# exsA (HTH-type transcriptional regulator ExsA), Pseudomonas aeruginosa [P26993]

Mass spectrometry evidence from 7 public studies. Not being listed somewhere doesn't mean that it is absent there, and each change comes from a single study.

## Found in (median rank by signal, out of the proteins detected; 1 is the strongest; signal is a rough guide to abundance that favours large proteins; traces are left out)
cultured cells — #1500 of 2800 (4 studies, 330 to 2100)
cultured cells (Pseudomonas aeruginosa with Pseudomonas phage phiKZ) — #1800 of 3000 (2 studies, 1600 to 2000)
cultured cells (Pseudomonas aeruginosa with Pseudomonas phage WCHPA-P1) — #2200 of 3400 (1 study)

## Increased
nutrient-replete growth vs 48 h nitrogen starvation — Pseudomonas aeruginosa UCBPP-PA14 cells in MOPS minimal medium — 12× (n=4)

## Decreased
oxaborole-resistant mutant 10 vs wild type — Pseudomonas aeruginosa cultured in LB medium to early stationary phase — 2.1× (n=4)
oxaborole-resistant mutant 11 vs wild type — Pseudomonas aeruginosa cultured in LB medium to early stationary phase — 2.8× (n=4)